**pilT – Type IV pilus twitching motility protein PilT in Cupriavidus necator**

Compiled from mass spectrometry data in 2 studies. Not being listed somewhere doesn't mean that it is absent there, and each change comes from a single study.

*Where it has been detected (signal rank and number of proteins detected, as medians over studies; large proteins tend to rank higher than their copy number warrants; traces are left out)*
cultured cells | no. 580 of 3100 (2 studies, 300 to 860)

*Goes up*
5% CO2 vs 0.05% CO2 [Cupriavidus necator H16 strain 2071 autotrophic cultures]: 2.5-fold (n=3)

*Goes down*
dilution rate 0.25 per h vs 0.05 per h, both formate-limited [Cupriavidus necator H16 cells from substrate-limited chemostats]: 1.9-fold (n=4)